## Creg2 (Protein CREG2) in Mus musculus

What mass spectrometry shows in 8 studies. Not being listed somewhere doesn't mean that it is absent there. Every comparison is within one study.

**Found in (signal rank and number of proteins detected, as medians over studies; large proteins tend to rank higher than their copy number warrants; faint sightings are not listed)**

cerebrospinal fluid [rank 1300 of 2100 (2 studies, 1200 to 1500)]
primary neurons [rank 4800 of 9200 (1 study)]
brain [rank 4400 of 7100 (2 studies, 3100 to 5800)]
hippocampus [rank 4700 of 7300 (1 study)]
glomeruli [rank 6800 of 9700 (1 study)]

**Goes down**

cranial motor neurons induced from mouse embryonic stem cells; cyclopiazonic acid (36 h) vs untreated: 1.9x (n=2)